Cbl-b complexes in primary mouse CD4+ T cells after 2 minutes of TCR stimulation

CD4+ T cells came from mice whose endogenous Cbl-b, an E3 ubiquitin ligase that limits T-cell activation, carries a One-Strep tag. The cells were expanded and stimulated for 120 seconds with cross-linked anti-CD3 and anti-CD4 antibodies. Cbl-b complexes were then captured on Strep-Tactin beads, and the same purification from untagged wild-type cells serves as the control.

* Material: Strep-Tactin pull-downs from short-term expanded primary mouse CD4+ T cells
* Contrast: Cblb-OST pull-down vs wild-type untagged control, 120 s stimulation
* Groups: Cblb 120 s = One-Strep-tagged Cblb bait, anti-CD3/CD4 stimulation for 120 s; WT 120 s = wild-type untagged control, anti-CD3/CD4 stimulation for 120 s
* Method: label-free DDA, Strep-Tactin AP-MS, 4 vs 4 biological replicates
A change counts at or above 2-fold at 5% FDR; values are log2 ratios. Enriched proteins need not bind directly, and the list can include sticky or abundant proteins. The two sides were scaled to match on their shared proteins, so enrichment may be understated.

Of 434 proteins tested, 6 were enriched.

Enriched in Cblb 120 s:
Ubash3a (Ubiquitin-associated and SH3 domain-containing protein A): +10.3, q=6e-05; Cblb (E3 ubiquitin-protein ligase CBL-B): +10.3, q=0.01; Grb2 (Growth factor receptor-bound protein 2): +6.6, q=0.03; Rps27a (Ubiquitin-ribosomal protein eS31 fusion protein): +2.9, q=0.03.

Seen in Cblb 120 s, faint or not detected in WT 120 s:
Crkl (Crk-like protein): 4/4 replicates; Grap (GRB2-related adapter protein): 4/4 replicates.

Ubash3a and the adaptors Grb2, Grap and Crkl are enriched with the bait. The ubiquitin–eS31 fusion (Rps27a) gives rise to ubiquitin. It may therefore reflect ubiquitinated proteins associated with this E3 ligase, although the ribosomal part of the fusion cannot be excluded.